EFHD1, EF-hand domain family member D1 in Canis lupus [J9NW26]

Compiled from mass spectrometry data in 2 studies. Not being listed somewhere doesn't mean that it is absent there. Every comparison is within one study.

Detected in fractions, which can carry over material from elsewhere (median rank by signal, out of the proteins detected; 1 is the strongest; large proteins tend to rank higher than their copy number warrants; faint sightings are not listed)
ileum, mucus | rank 360 of 3100 (1 study)
duodenum, mucus | rank 380 of 3300 (1 study)
jejunum, mucus | rank 400 of 3500 (1 study)
proximal colon, mucus | rank 380 of 3200 (1 study)
distal colon, mucus | rank 410 of 3600 (1 study)
cecum, mucus | rank 460 of 2700 (1 study)

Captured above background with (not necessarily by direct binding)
BirA*-Afadin fusions vs BirA* alone [streptavidin pull-downs of biotinylated proteins from MDCK T23 cells]: 8.5× (n=2)